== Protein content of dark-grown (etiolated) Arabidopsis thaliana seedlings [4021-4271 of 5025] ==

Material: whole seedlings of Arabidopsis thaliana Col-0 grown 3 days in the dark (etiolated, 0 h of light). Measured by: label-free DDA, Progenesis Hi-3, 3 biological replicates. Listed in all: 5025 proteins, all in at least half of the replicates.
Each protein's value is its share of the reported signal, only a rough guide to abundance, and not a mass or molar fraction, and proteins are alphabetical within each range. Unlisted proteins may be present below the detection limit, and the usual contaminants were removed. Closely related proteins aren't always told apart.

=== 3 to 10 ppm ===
gene	accession	protein
3BETAHSD/D1/3BETAHSD/D2	Q9FX01	3beta-hydroxysteroid-dehydrogenase/decarboxylase isoform 1
AAC3	O49447	ADP,ATP carrier protein 3, mitochondrial
AAE20/AAE12	Q9SS01	Benzoate--CoA ligase, peroxisomal
AAO	Q8LPL3	L-ascorbate oxidase
ABA2	Q9C826	Xanthoxin dehydrogenase
ABC1	Q9SBB2	Protein ABC transporter 1, mitochondrial
ABCC2	Q42093	ABC transporter C family member 2
ABCD1	Q94FB9	ABC transporter D family member 1
ABCG37/ABCG33	Q9LFH0	ABC transporter G family member 37
ADF4	Q9ZSK3	Actin-depolymerizing factor 4
ADT2	Q9SSE7	Arogenate dehydratase/prephenate dehydratase 2, chloroplastic
ADT3/ADT4/ADT5	Q9ZUY3	Arogenate dehydratase 3, chloroplastic
AHL27	Q9S7C9	AT-hook motif nuclear-localized protein 27
APL2	P55230	Glucose-1-phosphate adenylyltransferase large subunit 2, chloroplastic
ARA1	O23461	L-arabinokinase
ARID5	Q0WNR6	AT-rich interactive domain-containing protein 5
ARR18/ARR11/ARR14/…	Q9FGT7	Two-component response regulator ARR18
ASK4	Q9LNT9	SKP1-like protein 4
ASN1	P49078	Asparagine synthetase [glutamine-hydrolyzing] 1
At1g03920	AT1G03920	non-specific serine/threonine protein kinase
AT1G11600.1	AT1G11600.1	
At1g14710	AT1G14710	(thale cress) hypothetical protein
At1g16560	AT1G16560	Post-GPI attachment to proteins factor 3
AT1G19900.1	AT1G19900.1	
At1g20370	AT1G20370	F14O10.3 protein
At1g22440	Q9SK87	Alcohol dehydrogenase-like 2
At1g27020	AT1G27020	2-oxoadipate dioxygenase/decarboxylase
At1g33170	Q9C884	Probable methyltransferase PMT18
At1g33490	AT1G33490	E3 ubiquitin-protein ligase
At1g36320	AT1G36320	Uncharacterized protein
At1g45150	AT1G45150	Alpha-1,6-mannosyl-glycoprotein 2-beta-N-acetylglucosaminyltransferase
At1g47840	Q9FZG4	Hexokinase-like 1 protein
At1g48210	AT1G48210	Protein kinase superfamily protein
At1g48950	AT1G48950	Uncharacterized protein
At1g53420	C0LGG7	Probable LRR receptor-like serine/threonine-protein kinase At1g53420
At1g53430/At1g07650	C0LGG8	Probable LRR receptor-like serine/threonine-protein kinase At1g53430
At1g55450	AT1G55450	S-adenosyl-L-methionine-dependent methyltransferases superfamily protein
At1g56440	AT1G56440	TPR5
At1g59520	AT1G59520	(thale cress) hypothetical protein
AT1G67890.1	AT1G67890.1	
At1g68300	AT1G68300	(thale cress) hypothetical protein
AT1G73840.1	AT1G73840.1	
At1g77540	Q9CAQ2	Acetyltransferase At1g77540
At2g04650	AT2G04650	Uncharacterized protein
At2g10950	AT2G10950	BSD domain-containing protein
At2g20050/At2g20040	Q9SL76	Protein phosphatase 2C and cyclic nucleotide-binding/kinase domain-containing protein
At2g20330	AT2G20330	At2g20330/F11A3.12
At2g20940	AT2G20940	DUF1279 domain-containing protein
At2g21440	AT2G21440	Expressed protein
At2g21960	AT2G21960	Expressed protein
At2g24580	Q9SJA7	Probable sarcosine oxidase
At2g25520	Q9SKJ7	Probable sugar phosphate/phosphate translocator At2g25520
At2g30880	AT2G30880	Uncharacterized protein At2g30880
At2g32600	AT2G32600	At2g32600/T26B15.16
At2g34970	AT2G34970	Translation initiation factor eIF2B subunit epsilon
At2g36290	AT2G36290	Alpha/beta-Hydrolases superfamily protein
At2g37990	Q9SH88	Ribosome biogenesis regulatory protein homolog
At2g38710	Q9ZVJ2	Uncharacterized protein At2g38710
At2g44210	AT2G44210	At2g44210/F4I1.2
AT2G47960.1	AT2G47960.1	
At3g02650	P0C896	Small ribosomal subunit protein mS80 (rPPR6)
At3g03060	AT3G03060	AAA+ ATPase domain-containing protein
At3g03340	AT3G03340	Uncharacterized protein At3g03340
At3g04010	AT3G04010	glucan endo-1,3-beta-D-glucosidase
AT3G05090.1	AT3G05090.1	
At3g05180	Q9MAA1	GDSL esterase/lipase At3g05180
At3g07170	AT3G07170	AT3G07170 protein
At3g07670	AT3G07670	Rubisco methyltransferase family protein
At3g09050	AT3G09050	8-amino-7-oxononanoate synthase
At3g09580	AT3G09580	(thale cress) hypothetical protein
AT3G11070.1	AT3G11070.1	
At3g12130	Q9C7C3	Zinc finger CCCH domain-containing protein 36
At3g13224	AT3G13224	Uncharacterized protein At3g13224
At3g18240	AT3G18240	Small ribosomal subunit protein mS35 mitochondrial conserved domain-containing protein
At3g19740	AT3G19740	P-loop containing nucleoside triphosphate hydrolases superfamily protein
At3g19990	AT3G19990	Uncharacterized protein At3g19990
At3g20920	AT3G20920	Translocation protein SEC62
At3g47560	AT3G47560	Alpha/beta-Hydrolases superfamily protein
At3g48380	Q9STL8	Probable Ufm1-specific protease
At3g48800	AT3G48800	(thale cress) hypothetical protein
At3g49140	Q0WMN5	Uncharacterized protein At3g49140
At3g51130	Q9SD33	PHAF1 protein At3g51130
At3g59650	AT3G59650	Large ribosomal subunit protein mL43
At3g62110	AT3G62110	AT3g62110
At3g62240	AT3G62240	Putative zinc-finger protein
At4g00560	AT4G00560	NAD(P)-binding Rossmann-fold superfamily protein
At4g02400	AT4G02400	U3 ribonucleoprotein (Utp) family protein
At4g05090	Q9M0Y6	Putative 3'(2'),5'-bisphosphate nucleotidase, mitochondrial
At4g15520	AT4G15520	tRNA/rRNA methyltransferase SpoU type domain-containing protein
AT4G16060.1	AT4G16060.1	
At4g18905	AT4G18905	Transducin/WD40 repeat-like superfamily protein
At4g19150	AT4G19150	Ankyrin repeat family protein
At4g24270	AT4G24270	RRM domain-containing protein
At4g24330	AT4G24330	At4g24330
At4g26870	Q8H104	Aspartate--tRNA ligase 1, cytoplasmic
At4g28480	AT4G28480	DNAJ heat shock family protein
At4g29670	Q8LCT3	Thioredoxin-like 2-2, chloroplastic
At4g31210	AT4G31210	DNA topoisomerase
At4g32605	AT4G32605	AT4G32605 protein
At4g38040	AT4G38040	AT4G38040 protein
At5g02890	AT5G02890	HXXXD-type acyl-transferase family protein
At5g04060	Q9LZA4	Probable methyltransferase PMT7
At5g05670	AT5G05670	Signal recognition particle receptor subunit beta
At5g08160	AT5G08160	non-specific serine/threonine protein kinase
At5g11700	AT5G11700	Uncharacterized protein At5g11700
At5g16870	AT5G16870	peptidyl-tRNA hydrolase
At5g19050	AT5G19050	Uncharacterized protein
At5g20550	AT5G20550	(thale cress) hypothetical protein
At5g22620	Q9FNJ9	Probable 2-carboxy-D-arabinitol-1-phosphatase
At5g24710	AT5G24710	Uncharacterized protein At5g24710
At5g24840	Q8GXB7	tRNA (guanine-N(7)-)-methyltransferase
At5g27670	Q94F49	Probable histone H2A.5
At5g30490	AT5G30490	(thale cress) hypothetical protein
AT5G42070.1	AT5G42070.1	
At5g43390	AT5G43390	Plant/T31B5-30 protein
AT5G51410.1	AT5G51410.1	
At5g58150	Q9LVN2	Probably inactive leucine-rich repeat receptor-like protein kinase At5g58150
At5g59540/At5g43440/At5g59530	Q9LTH7	1-aminocyclopropane-1-carboxylate oxidase homolog 12
At5g61910	AT5G61910	DCD (Development and Cell Death) domain protein
At5g62550	AT5G62550	Microtubule-associated futsch-like protein
At5g65840	AT5G65840	Thioredoxin superfamily protein
ATG18H	Q8H1Q5	Autophagy-related protein 18h
B''ALPHA/B''EPSILON	Q9XGR4	Serine/threonine protein phosphatase 2A regulatory subunit B''alpha
BAG1	Q0WUQ1	BAG family molecular chaperone regulator 1
BAM3	O23553	Beta-amylase 3, chloroplastic
BBR	Q9LT17	E3 ubiquitin ligase BIG BROTHER-related
BGLU40	Q9FZE0	Beta-glucosidase 40
BHLH129	Q9ZW81	Transcription factor bHLH129
CBSCBSPB1	Q9FMV3	CBS domain-containing protein CBSCBSPB1
CDC73	Q9LJ87	Protein CDC73 homolog
CHL	Q9STS7	Chloroplastic lipocalin
CIA1	O80990	Protein CIA1
CPK32	Q6NLQ6	Calcium-dependent protein kinase 32
CRR41	Q9C685	Protein CHLORORESPIRATORY REDUCTION 41, chloroplastic
CRT3	O04153	Calreticulin-3
CSI1	F4IIM1	Protein CELLULOSE SYNTHASE INTERACTIVE 1
CSN2	Q8W207	COP9 signalosome complex subunit 2
CYP21-2	Q8L8W5	Peptidyl-prolyl cis-trans isomerase CYP21-2
DAAT	Q8L493	D-amino-acid transaminase, chloroplastic
DDR4	F4IDY7	DDT domain-containing protein DDR4
DRP3B	Q8LFT2	Dynamin-related protein 3B
ECR1	O65041	NEDD8-activating enzyme E1 catalytic subunit
EMB506	Q9SQK3	Ankyrin repeat domain-containing protein EMB506, chloroplastic
EML3	F4K2F0	Protein EMSY-LIKE 3
EX2	Q94AT5	Protein EXECUTER 2, chloroplastic
EXO84B	Q9LTB0	Exocyst complex component EXO84B
FKBP17-2	Q9LDY5	Peptidyl-prolyl cis-trans isomerase FKBP17-2, chloroplastic
FKBP18	Q9LM71	Peptidyl-prolyl cis-trans isomerase FKBP18, chloroplastic
FPP6	Q9C698	Filament-like plant protein 6
FTSZ2-2	Q9LXJ0	Cell division protein FtsZ homolog 2-2, chloroplastic
G6PD2	Q9FY99	Glucose-6-phosphate 1-dehydrogenase 2, chloroplastic
GAE6	Q9LIS3	UDP-glucuronate 4-epimerase 6
GDPDL1	Q7Y208	Glycerophosphodiester phosphodiesterase GDPDL1
GRF11	Q9S9Z8	14-3-3-like protein GF14 omicron
GTL1	Q9C882	Trihelix transcription factor GTL1
HPAT1	Q8W4E6	Hydroxyproline O-arabinosyltransferase 1
HSP70-18	Q9C7X7	Heat shock 70 kDa protein 18
ILL1	P54969	IAA-amino acid hydrolase ILR1-like 1
IMPA6	Q9FWY7	Importin subunit alpha-6
IMPL1	Q94F00	Phosphatase IMPL1, chloroplastic
IREH1	F4J6F6	Probable serine/threonine protein kinase IREH1
IWS1/IWS2	F4ICK8	Protein IWS1 homolog 1
JAL9	F4IB95	Jacalin-related lectin 9
JMJ30	Q8RWR1	Lysine-specific demethylase JMJ30
KAT5	Q570C8	3-ketoacyl-CoA thiolase 5, peroxisomal
KCS5	Q9C6L5	3-ketoacyl-CoA synthase 5
KDSA2	Q6NQL4	2-dehydro-3-deoxyphosphooctonate aldolase 2
KIN14B	Q9FKP4	Kinesin-like protein KIN-14B
LAMP1	Q7Y228	Probable glutamate carboxypeptidase LAMP1
LHCA2	Q9SYW8	Photosystem I chlorophyll a/b-binding protein 2, chloroplastic
LSM4	F4K4E3	Sm-like protein LSM4
MCTP6	Q9SKA3	Multiple C2 domain and transmembrane region protein 6
MPK3	Q39023	Mitogen-activated protein kinase 3
MSI2	O22468	WD-40 repeat-containing protein MSI2
MTACP1	P53665	Acyl carrier protein 1, mitochondrial
ndhM	Q2V2S7	NAD(P)H-quinone oxidoreductase subunit M, chloroplastic
NEDD1	B3H5K9	Protein NEDD1
NERD/At3g51120	Q9SIV5	Zinc finger CCCH domain-containing protein 19
NLP2	Q94JV5	Deaminated glutathione amidase, chloroplastic/cytosolic
NMT3	Q9C6B9	Phosphoethanolamine N-methyltransferase 3
NTMC2T6.1	Q93XX4	C2 domain-containing protein At1g53590
NUDT19	Q94A82	Nudix hydrolase 19, chloroplastic
NUDT20	Q8VXZ0	Nudix hydrolase 20, chloroplastic
NUP214	F4I1T7	Nuclear pore complex protein NUP214
OSB2	Q8GXH3	Protein OSB2, chloroplastic
OVA1	Q9M2T9	Methionine--tRNA ligase, chloroplastic/mitochondrial
OVA2	Q8RXK8	Isoleucine--tRNA ligase, chloroplastic/mitochondrial
P4H10	F4JZ24	Probable prolyl 4-hydroxylase 10
PAO5	Q9SU79	Probable polyamine oxidase 5
PAP1	O81439	Probable plastid-lipid-associated protein 1, chloroplastic
PEP	Q9SZH4	RNA-binding KH domain-containing protein PEPPER
PER7	Q9SY33	Peroxidase 7
PFP-BETA2	F4JGR5	Pyrophosphate--fructose 6-phosphate 1-phosphotransferase subunit beta 2
PHYB/PHYD	P14713	Phytochrome B
PKP3	Q93Z53	Plastidial pyruvate kinase 3, chloroplastic
PMRT15	Q8GWT4	Protein arginine N-methyltransferase 1.5
PNSB5	Q9FG89	Photosynthetic NDH subunit of subcomplex B 5, chloroplastic
POT13	Q8LPL8	Potassium transporter 13
PU1	Q8GTR4	Pullulanase 1, chloroplastic
PVA42	Q8VYN2	Vesicle-associated protein 4-2
PYG7	B9DHG0	Tetratricopeptide repeat domain-containing protein PYG7, chloroplastic
RABA3	Q9LNK1	Ras-related protein RABA3
RFC1	Q9C587	Replication factor C subunit 1
RFS2	Q94A08	Probable galactinol--sucrose galactosyltransferase 2
RGLG2	Q9LY87	E3 ubiquitin-protein ligase RGLG2
RH14/RH40/RH46	Q8H136	DEAD-box ATP-dependent RNA helicase 14
RH26	Q9FNM7	DEAD-box ATP-dependent RNA helicase 26
RH37	Q84W89	DEAD-box ATP-dependent RNA helicase 37
RHM3	Q9LH76	Trifunctional UDP-glucose 4,6-dehydratase/UDP-4-keto-6-deoxy-D-glucose 3,5-epimerase/UDP-4-keto-L-rhamnose-reductase RHM3
RIN1	Q9FMR9	RuvB-like protein 1
RPL18AC	Q9LUD4	Large ribosomal subunit protein eL20x
rpl22	P56795	Large ribosomal subunit protein uL22c
RPL3B	Q9LRN8	Large ribosomal subunit protein uL3m
RPP2C	Q9LH85	Large ribosomal subunit protein P2x
RPS9C	Q9FLF0	Small ribosomal subunit protein uS4y
RPT2	Q682S0	Root phototropism protein 2
RPT6A	Q9C5U3	26S proteasome regulatory subunit 8 homolog A
RRC1	Q9C5J3	Protein RRC1
SCYL2B/SCYL2A	Q9C9H8	SCY1-like protein 2 B
SGPP	Q9ZVJ5	Haloacid dehalogenase-like hydrolase domain-containing protein Sgpp
SLP2	Q944L7	Shewanella-like protein phosphatase 2
SPMS	Q94BN2	Spermine synthase
SRF6	Q9C8M9	Protein STRUBBELIG-RECEPTOR FAMILY 6
STP13	Q94AZ2	Sugar transport protein 13
STR4A	Q56XR7	Rhodanese-like domain-containing protein 4A, chloroplastic
STT3B	Q9FX21	Dolichyl-diphosphooligosaccharide--protein glycosyltransferase subunit STT3B
SVR3	F4K410	Putative elongation factor TypA-like SVR3, chloroplastic
SYP43	Q9SUJ1	Syntaxin-43
TAF4B	F4K4L7	Transcription initiation factor TFIID subunit 4b
TAT	Q9LVY1	Tyrosine aminotransferase
TDX	Q8VWG7	TPR repeat-containing thioredoxin TDX
TFCC	Q9SMR2	Tubulin-folding cofactor C
TIC22	Q9SZB2	Protein TIC 22, chloroplastic
TIC22L	F4J469	Protein TIC 22-like, chloroplastic
TOPP8/TOPP9	O82734	Serine/threonine-protein phosphatase PP1 isozyme 8
TPK1/TPK2	B9DGU7	Thiamine pyrophosphokinase 1
TPR4	Q27GK7	Topless-related protein 4
TUBG1/TUBG2	P38557	Tubulin gamma-1 chain
UBC5/UBC4	P42749	Ubiquitin-conjugating enzyme E2 5
UBP8	Q9C585	Ubiquitin carboxyl-terminal hydrolase 8
UGT71D1	O82383	UDP-glycosyltransferase 71D1
UGT75D1	O23406	UDP-glycosyltransferase 75D1
UGT78D1	Q9S9P6	Flavonol-3-O-rhamnosyltransferase
UKL1	Q9FKS0	Uridine/cytidine kinase UKL1, chloroplastic
UMK1	Q8VY84	Probable UMP-CMP kinase 1
URE	Q9SR52	Urease
VAMP711	O49377	Vesicle-associated membrane protein 711
VPS35A	Q7X659	Vacuolar protein sorting-associated protein 35A
XERO2	P42758	Dehydrin Xero 2
XTH23	Q38910	Probable xyloglucan endotransglucosylase/hydrolase protein 23
ZEU1	Q0WW55	Thymidylate kinase